MRPL51 Mitochondrial ribosomal protein L51 in Chlorocebus sabaeus

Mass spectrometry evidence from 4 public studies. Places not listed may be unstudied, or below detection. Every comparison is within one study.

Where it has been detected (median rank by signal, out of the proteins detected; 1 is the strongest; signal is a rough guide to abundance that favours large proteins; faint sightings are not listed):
• Vero E6 cells: rank 2200 of 5100 (2 studies, 1400 to 2900)
• Vero E6 cells (Chlorocebus sabaeus with Severe acute respiratory syndrome coronavirus 2): rank 2500 of 4400 (3 studies, 1500 to 2800)
• COS-7 cells: rank 5300 of 7900 (1 study)